## LOC100857858 – Tubulin alpha chain, Gallus gallus

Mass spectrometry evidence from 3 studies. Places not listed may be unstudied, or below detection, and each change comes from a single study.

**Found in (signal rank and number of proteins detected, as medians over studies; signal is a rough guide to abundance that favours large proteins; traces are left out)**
• liver; no. 42 of 5300 (1 study)

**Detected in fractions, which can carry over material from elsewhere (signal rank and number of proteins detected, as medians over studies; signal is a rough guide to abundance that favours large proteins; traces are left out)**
• DT40 cells, chromatin; no. 15 of 4200 (1 study)

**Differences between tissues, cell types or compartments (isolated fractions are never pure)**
• migrasomes (trypsin) vs cell body — Gallus gallus embryo cells — 1.6× lower (n=2)